Syn1 (Synapsin-1) in Rattus norvegicus [P09951]

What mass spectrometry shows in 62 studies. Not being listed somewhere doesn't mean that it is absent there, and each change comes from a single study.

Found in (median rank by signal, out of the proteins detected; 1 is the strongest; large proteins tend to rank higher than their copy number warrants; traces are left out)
  visual cortex [#17 of 1900 (1 study)]
  medial amygdala [#28 of 4500 (1 study)]
  neocortex [#26 of 3300 (1 study)]
  medial prefrontal cortex [#31 of 4500 (1 study)]
  frontal cortex [#36 of 5800 (2 studies, 15 to 56)]
  hippocampus [#31 of 4000 (11 studies, middle half 23 to 57)]
  lateral septum [#38 of 3800 (1 study)]
  cerebellum molecular layer [#47 of 5100 (1 study)]
  cerebral cortex [#51 of 3900 (1 study)]
  nucleus accumbens [#69 of 5900 (2 studies, 65 to 73)]
  brain [#55 of 3200 (9 studies, middle half 29 to 120)]
  neurointermediate lobe of pituitary [#120 of 7400 (2 studies, 90 to 140)]
  cerebellar white matter [#100 of 4900 (1 study)]
  spinal dorsal horn [#110 of 1700 (1 study)]
  spinal cord [#200 of 5500 (4 studies, 120 to 280)]
  cortical neurons [#230 of 3300 (2 studies, 210 to 250)]
  retina [#120 of 520 (2 studies)]
  ependymal cells [#280 of 1100 (1 study)]
  trigeminal ganglion [#1200 of 4800 (1 study)]
  INS-1E cells [#1600 of 6300 (2 studies, 1400 to 1800)]
  INS-1 cells [#1500 of 5000 (1 study)]
  cultured neuronal cells [#1700 of 6300 (1 study)]
  PC12 cells [#1300 of 2900 (2 studies, 680 to 1900)]
  oligodendrocyte precursor cells [#1900 of 3400 (1 study)]
  INS-1 832/13 cells [#2200 of 3200 (1 study)]
  right atrium [#3300 of 5700 (1 study)]
  left atrium [#3500 of 5600 (1 study)]
  heart [#4600 of 6700 (1 study)]

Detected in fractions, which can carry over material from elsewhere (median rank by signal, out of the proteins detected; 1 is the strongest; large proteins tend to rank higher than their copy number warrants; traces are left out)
  brain, synaptic vesicles [#6 of 2300 (2 studies, 2 to 11)]
  hippocampus, synaptosomes [#15 of 2100 (1 study)]
  prefrontal cortex, synaptosomes [#14 of 1800 (1 study)]
  striatum, membranes [#27 of 2400 (1 study)]
  frontal cortex, synaptosomes [#50 of 6700 (1 study)]
  hippocampus, synaptoneurosomes [#43 of 3800 (1 study)]
  cultured neurons, membranes [#37 of 2300 (1 study)]
  forebrain, postsynaptic density lattice [#18 of 360 (1 study)]
  prefrontal cortex, non-synaptic mitochondria [#38 of 960 (1 study)]
  prefrontal cortex, synaptosol [#48 of 850 (1 study)]
  prefrontal cortex, cytosol [#140 of 1200 (2 studies)]
  INS-1E cells, cytoplasm [#1200 of 6800 (1 study)]
  INS-1E cells, nucleus [#2500 of 9300 (1 study)]
  INS-1E cells, membranes [#2600 of 9300 (1 study)]

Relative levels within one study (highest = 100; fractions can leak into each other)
  brain 100, skeletal muscle 1, spleen 1, lung 1, down to kidney 1
  fractions of INS-1E cells: cytoplasm 100, whole 47, membranes 27, nucleus 21

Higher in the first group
  ATG5 knockout vs wild type — rat PC12 cells (total cell lysate) — 1.7× (n=3)

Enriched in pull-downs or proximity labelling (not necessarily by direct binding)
  wild-type 14-3-3 pull-down vs K49E mutant 14-3-3 pull-down, both with vehicle — GST-14-3-3 epsilon pull-downs from cortical neuron lysate of embryonic rats — quantified only in WT vehicle (n=3)

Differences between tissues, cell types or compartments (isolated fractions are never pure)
  synaptic vesicle fraction vs synaptosome fraction — Rattus norvegicus brain — 12× higher (n=3)
  brain vs liver — Rattus norvegicus — quantified only in brain (n=3)
  cytoplasm vs total lysate — Rattus norvegicus INS-1E cells — 1.6× higher (n=3)
  membrane fraction vs total lysate — Rattus norvegicus INS-1E cells — 2.2× lower (n=3)
  liver vs brain — Rattus norvegicus — 520× lower (n=8, technical repeats)